# PE 15:0_20:2

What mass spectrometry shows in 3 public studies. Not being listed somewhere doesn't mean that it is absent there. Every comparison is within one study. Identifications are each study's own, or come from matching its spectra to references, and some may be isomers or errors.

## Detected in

* MCF-7 cells (Homo sapiens) — 1 study
* spleen (Myotis lucifugus) — 1 study
* spleen (Myotis lucifugus with Pseudogymnoascus destructans) — 1 study
* white adipose tissue (Myotis lucifugus) — 1 study